Os04g0430200, Os04g0430200 protein in Oryza sativa

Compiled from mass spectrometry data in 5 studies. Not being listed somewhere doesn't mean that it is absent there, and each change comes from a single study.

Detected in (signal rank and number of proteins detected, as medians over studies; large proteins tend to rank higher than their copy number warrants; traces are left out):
seed | no. 2400 of 6000 (1 study)
shoot (Oryza sativa with Rhizoctonia solani) | no. 2500 of 4300 (1 study)
shoot | no. 2500 of 4300 (1 study)
leaf | no. 5000 of 7500 (3 studies, 2500 to 6300)

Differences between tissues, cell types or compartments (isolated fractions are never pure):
seed vs leaf — Oryza sativa — 3.8-fold higher (n=3)